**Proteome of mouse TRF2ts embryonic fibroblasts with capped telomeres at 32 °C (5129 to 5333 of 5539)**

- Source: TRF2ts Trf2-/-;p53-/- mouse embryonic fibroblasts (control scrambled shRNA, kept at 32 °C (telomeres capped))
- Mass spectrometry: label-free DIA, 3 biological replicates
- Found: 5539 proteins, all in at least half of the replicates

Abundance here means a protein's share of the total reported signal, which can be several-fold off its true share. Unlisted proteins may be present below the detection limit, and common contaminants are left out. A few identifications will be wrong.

| rank | gene | abundance (ppm) | found in |
| --- | --- | --- | --- |
| 5129 | Ikzf5 | 3.6 | 3/3 |
| 5130 | Orc5 | 3.6 | 3/3 |
| 5131 | Atp11a | 3.6 | 3/3 |
| 5132 | Pi4kb | 3.6 | 3/3 |
| 5133 | Shroom4 | 3.6 | 3/3 |
| 5134 | Ercc4 | 3.6 | 3/3 |
| 5135 | Mrpl10 | 3.6 | 3/3 |
| 5136 | Rad54b | 3.6 | 3/3 |
| 5137 | Eif2ak4 | 3.6 | 3/3 |
| 5138 | Ctnnal1 | 3.5 | 3/3 |
| 5139 | Gtf2h1 | 3.5 | 3/3 |
| 5140 | Afg2b | 3.5 | 3/3 |
| 5141 | Cbx4 | 3.5 | 3/3 |
| 5142 | Nckipsd | 3.5 | 3/3 |
| 5143 | Emsy | 3.5 | 3/3 |
| 5144 | Aplf | 3.5 | 3/3 |
| 5145 | Crat | 3.5 | 3/3 |
| 5146 | Q80X32 | 3.5 | 3/3 |
| 5147 | Tor1b | 3.5 | 3/3 |
| 5148 | Camk1d | 3.5 | 3/3 |
| 5149 | Retreg3 | 3.5 | 3/3 |
| 5150 | Nsd1 | 3.5 | 3/3 |
| 5151 | Chtf18 | 3.5 | 3/3 |
| 5152 | Hs6st2 | 3.5 | 3/3 |
| 5153 | Ern1 | 3.5 | 3/3 |
| 5154 | Vma12 | 3.5 | 3/3 |
| 5155 | Q8C5K5 | 3.5 | 3/3 |
| 5156 | Mpi | 3.5 | 3/3 |
| 5157 | Maz | 3.4 | 3/3 |
| 5158 | Taf5l | 3.4 | 3/3 |
| 5159 | Klhl7 | 3.4 | 3/3 |
| 5160 | Znf280d | 3.4 | 3/3 |
| 5161 | Flcn | 3.4 | 3/3 |
| 5162 | Brox | 3.4 | 3/3 |
| 5163 | Nr2f2/Nr2f1 | 3.4 | 3/3 |
| 5164 | Srebf2 | 3.4 | 3/3 |
| 5165 | Eme1 | 3.4 | 3/3 |
| 5166 | Ltbp3 | 3.4 | 3/3 |
| 5167 | Prkd3 | 3.4 | 3/3 |
| 5168 | Agpat5 | 3.4 | 3/3 |
| 5169 | Cibar1 | 3.4 | 3/3 |
| 5170 | Twnk | 3.3 | 3/3 |
| 5171 | Slc5a3 | 3.3 | 3/3 |
| 5172 | Uckl1 | 3.3 | 3/3 |
| 5173 | Gmip | 3.3 | 3/3 |
| 5174 | Lrif1 | 3.3 | 3/3 |
| 5175 | Tepsin | 3.3 | 3/3 |
| 5176 | Ankib1 | 3.3 | 3/3 |
| 5177 | Ccdc117 | 3.3 | 3/3 |
| 5178 | Kifap3 | 3.3 | 3/3 |
| 5179 | Spire1 | 3.3 | 3/3 |
| 5180 | Gtpbp6 | 3.3 | 3/3 |
| 5181 | Tmem39b | 3.3 | 3/3 |
| 5182 | Ralgapa2 | 3.3 | 3/3 |
| 5183 | Clasrp | 3.3 | 3/3 |
| 5184 | Kat8 | 3.2 | 3/3 |
| 5185 | Ppp1r13b | 3.2 | 3/3 |
| 5186 | Sdhaf2 | 3.2 | 3/3 |
| 5187 | Q3TEI4 | 3.2 | 3/3 |
| 5188 | Errfi1 | 3.2 | 3/3 |
| 5189 | Arfgef2 | 3.2 | 3/3 |
| 5190 | Kif18a | 3.2 | 3/3 |
| 5191 | Mme | 3.2 | 3/3 |
| 5192 | Arv1 | 3.2 | 3/3 |
| 5193 | Pan3 | 3.2 | 3/3 |
| 5194 | Q9CYI0 | 3.1 | 3/3 |
| 5195 | Bsdc1 | 3.1 | 3/3 |
| 5196 | Rab32 | 3.1 | 3/3 |
| 5197 | Pptc7 | 3.1 | 3/3 |
| 5198 | Wee1 | 3.1 | 3/3 |
| 5199 | Tmcc3 | 3.1 | 3/3 |
| 5200 | Ring1 | 3.1 | 3/3 |
| 5201 | Snap47 | 3.1 | 3/3 |
| 5202 | Rbl1 | 3.1 | 3/3 |
| 5203 | Fam169a | 3.1 | 3/3 |
| 5204 | Echdc2 | 3.1 | 3/3 |
| 5205 | Znf800 | 3.1 | 3/3 |
| 5206 | Kdm1b | 3.1 | 3/3 |
| 5207 | Pde4dip | 3.1 | 3/3 |
| 5208 | Rftn2 | 3.1 | 3/3 |
| 5209 | Cdc23 | 3.1 | 3/3 |
| 5210 | Col11a1 | 3.1 | 3/3 |
| 5211 | Sh3rf1 | 3.1 | 3/3 |
| 5212 | Rab28 | 3 | 3/3 |
| 5213 | Fyco1 | 3 | 3/3 |
| 5214 | Vnn1 | 3 | 3/3 |
| 5215 | Rest | 3 | 3/3 |
| 5216 | Ttc33 | 3 | 3/3 |
| 5217 | Rilpl1 | 3 | 3/3 |
| 5218 | Syde1 | 3 | 3/3 |
| 5219 | Slc39a6 | 3 | 3/3 |
| 5220 | Pias1 | 3 | 3/3 |
| 5221 | Banp | 3 | 3/3 |
| 5222 | Fbxo22 | 3 | 3/3 |
| 5223 | Smarcd3 | 3 | 3/3 |
| 5224 | Kifc3 | 3 | 3/3 |
| 5225 | Setdb2 | 3 | 3/3 |
| 5226 | Arhgef5 | 3 | 3/3 |
| 5227 | Dcp2 | 3 | 3/3 |
| 5228 | Ppp1r35 | 3 | 3/3 |
| 5229 | Nek1 | 2.9 | 3/3 |
| 5230 | Ttyh3 | 2.9 | 3/3 |
| 5231 | Gpatch2 | 2.9 | 3/3 |
| 5232 | Macrod1 | 2.9 | 3/3 |
| 5233 | Arhgap24 | 2.9 | 3/3 |
| 5234 | Aars2 | 2.9 | 3/3 |
| 5235 | Pyurf | 2.9 | 3/3 |
| 5236 | Dnajc25 | 2.9 | 3/3 |
| 5237 | Neurl4 | 2.9 | 3/3 |
| 5238 | Trim9 | 2.9 | 3/3 |
| 5239 | Ash1l | 2.9 | 3/3 |
| 5240 | Stat1 | 2.9 | 3/3 |
| 5241 | Rmi1 | 2.9 | 3/3 |
| 5242 | Togaram1 | 2.9 | 3/3 |
| 5243 | Echdc1 | 2.9 | 3/3 |
| 5244 | Cd14 | 2.9 | 3/3 |
| 5245 | Cdr2 | 2.9 | 3/3 |
| 5246 | Q9D9H8 | 2.9 | 3/3 |
| 5247 | Tbc1d13 | 2.9 | 3/3 |
| 5248 | Ric1 | 2.9 | 3/3 |
| 5249 | Setx | 2.8 | 3/3 |
| 5250 | Pus7l | 2.8 | 3/3 |
| 5251 | Zzz3 | 2.8 | 3/3 |
| 5252 | Psmg2 | 2.8 | 3/3 |
| 5253 | Meis2 | 2.8 | 3/3 |
| 5254 | Cdk7 | 2.8 | 3/3 |
| 5255 | Supt20h | 2.8 | 3/3 |
| 5256 | Pikfyve | 2.8 | 3/3 |
| 5257 | Cep350 | 2.8 | 3/3 |
| 5258 | Ebf3 | 2.8 | 3/3 |
| 5259 | Rassf8 | 2.8 | 3/3 |
| 5260 | Trim44 | 2.8 | 3/3 |
| 5261 | Orc3 | 2.8 | 3/3 |
| 5262 | Sh3d19 | 2.8 | 3/3 |
| 5263 | Usp25 | 2.8 | 3/3 |
| 5264 | Zbtb33 | 2.8 | 3/3 |
| 5265 | Cyb5r1 | 2.8 | 3/3 |
| 5266 | Usp54 | 2.8 | 3/3 |
| 5267 | Ssx2ip | 2.7 | 3/3 |
| 5268 | Snrnp48 | 2.7 | 3/3 |
| 5269 | Ercc5 | 2.7 | 3/3 |
| 5270 | Tinagl1 | 2.7 | 2/3 |
| 5271 | Bivm | 2.7 | 3/3 |
| 5272 | Cntrl | 2.7 | 3/3 |
| 5273 | Cep290 | 2.7 | 3/3 |
| 5274 | Tbl1xr1 | 2.7 | 3/3 |
| 5275 | Znf48 | 2.7 | 3/3 |
| 5276 | Hoxb6 | 2.7 | 3/3 |
| 5277 | Epha4 | 2.7 | 3/3 |
| 5278 | Pkia | 2.7 | 3/3 |
| 5279 | Brip1 | 2.7 | 3/3 |
| 5280 | Gale | 2.7 | 3/3 |
| 5281 | Dvl1 | 2.7 | 3/3 |
| 5282 | Mcrs1 | 2.7 | 3/3 |
| 5283 | Trps1 | 2.7 | 3/3 |
| 5284 | Tyw1 | 2.7 | 3/3 |
| 5285 | Secisbp2l | 2.6 | 3/3 |
| 5286 | Znf521 | 2.6 | 3/3 |
| 5287 | Cds2 | 2.6 | 3/3 |
| 5288 | Mkrn2 | 2.6 | 3/3 |
| 5289 | Tada3 | 2.6 | 3/3 |
| 5290 | Trappc10 | 2.6 | 3/3 |
| 5291 | Elavl2 | 2.6 | 3/3 |
| 5292 | Inhba | 2.6 | 3/3 |
| 5293 | Znf513 | 2.6 | 3/3 |
| 5294 | Rtkn2 | 2.6 | 3/3 |
| 5295 | Lcmt2 | 2.6 | 3/3 |
| 5296 | Dgkh | 2.6 | 3/3 |
| 5297 | Anapc5 | 2.6 | 3/3 |
| 5298 | Cdkal1 | 2.6 | 3/3 |
| 5299 | Mvb12b | 2.6 | 3/3 |
| 5300 | Mllt10 | 2.6 | 3/3 |
| 5301 | Mllt3 | 2.6 | 3/3 |
| 5302 | Proser2 | 2.6 | 3/3 |
| 5303 | Npat | 2.6 | 3/3 |
| 5304 | Maml1 | 2.6 | 3/3 |
| 5305 | Abhd16a | 2.6 | 3/3 |
| 5306 | Lztr1 | 2.6 | 3/3 |
| 5307 | Ccdc39 | 2.6 | 2/3 |
| 5308 | Ciao3 | 2.5 | 3/3 |
| 5309 | Vgll4 | 2.5 | 3/3 |
| 5310 | Tti2 | 2.5 | 3/3 |
| 5311 | Irak4 | 2.5 | 3/3 |
| 5312 | Cdc42se1 | 2.5 | 3/3 |
| 5313 | Cntrob | 2.5 | 3/3 |
| 5314 | Ears2 | 2.5 | 3/3 |
| 5315 | Lca5 | 2.5 | 3/3 |
| 5316 | Trmt13 | 2.5 | 3/3 |
| 5317 | Taf1b | 2.5 | 3/3 |
| 5318 | Ipo13 | 2.5 | 3/3 |
| 5319 | Rps6ka6 | 2.5 | 3/3 |
| 5320 | Diaph2 | 2.4 | 2/3 |
| 5321 | Alms1 | 2.4 | 3/3 |
| 5322 | Taf3 | 2.4 | 3/3 |
| 5323 | Rnf111 | 2.4 | 3/3 |
| 5324 | Zc3h3 | 2.4 | 3/3 |
| 5325 | Mark1 | 2.4 | 3/3 |
| 5326 | Mcoln1 | 2.4 | 3/3 |
| 5327 | Helz | 2.4 | 3/3 |
| 5328 | Ppp1r12b | 2.4 | 3/3 |
| 5329 | Chd6 | 2.4 | 3/3 |
| 5330 | Msh3 | 2.4 | 3/3 |
| 5331 | Epc2 | 2.4 | 3/3 |
| 5332 | Alg1 | 2.4 | 3/3 |
| 5333 | Neil3 | 2.4 | 3/3 |